**GGAT2 (Glutamate--glyoxylate aminotransferase 2), Arabidopsis thaliana**

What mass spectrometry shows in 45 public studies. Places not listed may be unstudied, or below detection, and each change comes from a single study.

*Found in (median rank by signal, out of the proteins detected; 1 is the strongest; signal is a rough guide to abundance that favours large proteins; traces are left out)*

  seedling (Arabidopsis thaliana with Actinacidiphila bryophytorum); rank 97 of 2400 (1 study)
  seedling (Arabidopsis thaliana with Actinacidiphila cocklensis); rank 100 of 2400 (1 study)
  dry seed; rank 350 of 2800 (1 study)
  seed; rank 340 of 1400 (3 studies, 320 to 410)
  leaf; rank 560 of 2800 (11 studies, middle half 360 to 980)
  whole plant; rank 1100 of 4800 (4 studies, 460 to 4200)
  seedling; rank 1200 of 4700 (13 studies, middle half 450 to 1900)
  rosette; rank 1100 of 3800 (3 studies, 290 to 1400)
  shoot; rank 1400 of 3700 (5 studies, 240 to 1700)
  cell suspension culture; rank 1900 of 4800 (1 study)
  root; rank 2700 of 7600 (3 studies, 2200 to 2800)
  leaf epidermis; rank 2100 of 3700 (1 study)
  cultured cells; rank 2100 of 3500 (1 study)

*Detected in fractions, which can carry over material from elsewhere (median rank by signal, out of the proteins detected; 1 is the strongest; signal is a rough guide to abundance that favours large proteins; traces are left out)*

  leaf, ammonium sulfate fraction; rank 160 of 1300 (1 study)
  leaf, apoplastic fluid; rank 300 of 1300 (1 study)
  seed, monosomes; rank 1200 of 6300 (1 study)
  seed, polysomes; rank 1300 of 5300 (1 study)

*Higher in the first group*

  seeds of Arabidopsis thaliana accession Cvi-0 vs seeds of Arabidopsis thaliana accession Col-0; Cvi-0 vs Col-0, imbibed seeds, polysomal fraction: 3.3x (n=3)
  whole seedlings of Arabidopsis thaliana Col-0 grown 3 days in the dark; 24 h white light vs 0 h (etiolated): 4.1x (n=3)
  whole seedlings of Arabidopsis thaliana Col-0 grown 3 days in the dark; 48 h white light vs 0 h (etiolated): 7.7x (n=3)
  whole seedlings of Arabidopsis thaliana Col-0 grown 3 days in the dark; 72 h white light vs 0 h (etiolated): 9.5x (n=3)
  whole seedlings of Arabidopsis thaliana Col-0 grown 3 days in the dark; 96 h white light vs 0 h (etiolated): 11x (n=3)
  Arabidopsis thaliana cell suspension cultures; light-grown vs dark-grown: 1.7x (n=4)

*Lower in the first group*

  seeds of Arabidopsis thaliana Col-0; 48 h vs 26 h after imbibition: 1.8x (n=3)
  seeds of Arabidopsis thaliana accession Col-0; imbibed (48 h) vs freshly harvested seeds, polysomal fraction: 3.4x (n=3)
  seeds of Arabidopsis thaliana accession Cvi-0; imbibed (48 h) vs after-ripened seeds, monosomal fraction: 1.9x (n=3)
  whole Arabidopsis thaliana plants; var1-1 mutant vs wild type, under cold stress at 12 °C: 1.9x (n=3)
  shoots of 14-day-old Arabidopsis thaliana seedlings grown on MS Gelzan plates; proUBQ10::sfGFP-MfnG (OMY-producing) vs wild type: 2.8x (n=3)
  Arabidopsis thaliana Col-0 plants; nitrogen starvation vs control with nitrogen: 1.8x (n=4)

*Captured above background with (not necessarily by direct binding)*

  anti-GFP pull-downs from Arabidopsis thaliana seedlings; GFP-FREE1 pull-down vs GFP alone: quantified only in GFP-FREE1 (n=3)